== exoS – Secreted exoenzyme S, Pseudomonas aeruginosa ==

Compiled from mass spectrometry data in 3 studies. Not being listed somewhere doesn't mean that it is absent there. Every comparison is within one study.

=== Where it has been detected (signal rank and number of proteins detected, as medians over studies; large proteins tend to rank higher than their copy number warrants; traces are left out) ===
- cultured cells (Pseudomonas aeruginosa with Pseudomonas phage phiKZ) | rank 1600 of 3300 (1 study)

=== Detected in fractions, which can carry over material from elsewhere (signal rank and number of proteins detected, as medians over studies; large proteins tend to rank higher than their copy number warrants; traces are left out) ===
- cultured cells, culture medium (Pseudomonas aeruginosa with Achromobacter xylosoxidans) | rank 15 of 300 (1 study)

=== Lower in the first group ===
- Pseudomonas aeruginosa clinical isolate LESB58 grown in cation-adjusted Mueller-Hinton broth; hydrogen peroxide (2 h) vs untreated 2 h control: 100-fold (n=4)
- Pseudomonas aeruginosa clinical isolate LESB58 grown in cation-adjusted Mueller-Hinton broth; carbenicillin (4 h) vs untreated 4 h control: 24-fold (n=4)